sybl1 – Vesicle-associated membrane protein 7, Danio rerio [E9QC42]

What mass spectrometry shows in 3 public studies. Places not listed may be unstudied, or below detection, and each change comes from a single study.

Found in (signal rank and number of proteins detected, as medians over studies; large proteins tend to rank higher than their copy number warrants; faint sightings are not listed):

embryo  rank 1800 of 3800 (1 study)
sperm  rank 2000 of 4700 (1 study)
PAC2 cells  rank 3300 of 6400 (1 study)

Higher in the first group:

day 28 (late stationary phase) vs day 4 (early exponential phase), in zebrafish PAC2 embryonic cell line cultured cells: 1.7× (n=3)
day 18 (early stationary phase) vs day 7 (mid-exponential phase), in zebrafish PAC2 embryonic cell line cultured cells: 1.6× (n=3)